# Negative-ion lipids of inguinal white adipose tissue from lean female mice

Whole inguinal fat pads were taken from chow-fed female mice. The inguinal pad is a subcutaneous white fat depot. Lipids were extracted with methyl tert-butyl ether and methanol and measured by reversed-phase liquid chromatography–mass spectrometry in negative-ion mode, which captures free fatty acids, phospholipids, cardiolipins and gangliosides but not the triacylglycerols that fill adipocytes.

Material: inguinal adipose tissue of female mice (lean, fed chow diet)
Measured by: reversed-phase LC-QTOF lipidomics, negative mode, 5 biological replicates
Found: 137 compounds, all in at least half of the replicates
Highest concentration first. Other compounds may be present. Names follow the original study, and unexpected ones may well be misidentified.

FA 18:1; FA 18:2; FA 16:1; PC 18:0_18:2; PE 16:0_22:6; PC 16:0_18:2; PE 18:0_20:4; PS 18:0_18:1; PE 18:0_18:2.
PC 18:0_18:1; PC 16:0_18:1; PE 18:0_18:1; FA 20:4; PC 16:0_16:0; PE P-16:0/20:4; PC 18:1_18:2; PE P-18:0/18:1; PE P-18:1/18:1.
PS 38:4; PC 18:0_20:4; PE 18:0_22:6; PE 18:1_18:2; PE P-18:0/20:4; PC 16:0_16:1; CL 72:8; PE P-16:0/18:1; PE 16:0_18:2.
FA 20:1; PE P-16:0/22:6; PS 18:0_18:2; PS 40:6; PE 18:1_20:4; PE P-18:1/20:4; PE P-16:0/22:4; PE P-18:0/22:6; PC 18:2_18:2.
PE 16:0_18:1; PE 16:0_20:4; FA 17:0; PE P-16:0/18:2; PE 18:0_22:4; PE 18:2_18:2; PS 40:5; PC 18:1_20:4; FA 20:2.
CL 72:7; PC 16:0_18:0; PS 38:3; FA 20:3; PC 18:0_20:3; PE O-17:1_18:1; FA 17:1; PC 16:1_18:2; PC 18:0_20:2.
FA 22:4; FA 22:5; PC 18:0_22:6; PC O-18:1/16:0; CL 70:7; PE 18:1_18:1; PS 38:5; PC 18:2_19:0; PE 18:0_22:5.
PE P-18:1/22:6; CL 74:10; PC 17:0_18:2; LPE 18:0; PE 16:1_18:2; CL 74:11; CL 72:6; PE 18:0_20:3; PE P-20:0/22:6.
LPE 18:1; PS 40:7; CL 70:6; LPI 18:0; PE P-20:0/18:2; FA 24:1; CL 72:10; FA 22:1; PE O-18:3_22:6.
PE 17:0_18:2; PE 16:0_18:0; LPE 16:0; PS 37:2; PE 16:0_16:1; PE 19:0_20:4; PE 18:2_19:0; PE 16:1_20:4; LPE 22:6.
CL 70:5; CL 74:9; CL 74:8; FA 20:5; PS 36:4; PE 17:0_20:4; PE O-18:1_24:4; LPE 18:2; PG 18:1_18:2.
PS P-18:0/18:2; CL 76:13; CL 68:6; CL 74:7; LPI 18:1; PG 16:0_18:2; LPE 22:4; LPI 20:4; LPE 20:0.
PS P-18:0/20:4; PS P-18:0/18:1; CL 70:9; CL 76:12; CL 68:5; CL 72:9; PG 18:2_18:2; CL 72:5; PG 18:0_18:1.
CL 76:10; CL 70:4; CL 68:4; LPE 22:5; LPI 16:0; PG 18:2_20:4; CL 70:8; PG 20:4_20:4; PG 16:1_18:1.
CL 68:3; LPI 20:3; CL 74:6; CL 66:4; CL 66:5; GM3 d18:1/16:0; GM3 d18:1/24:0; GM3 d18:1/22:0; CL 68:2.
GM3 d18:1/18:0; GM3 d18:1/24:1.

Free oleic and linoleic acid lead the list, followed by palmitoleic acid and then diacyl phosphatidylcholines and phosphatidylethanolamines, many carrying arachidonate or docosahexaenoate, and a series of ether-linked (plasmalogen) PE species. Tetralinoleoyl cardiolipin (CL 72:8) is the most abundant cardiolipin. Some of the free fatty acid may come from lipolysis during tissue handling.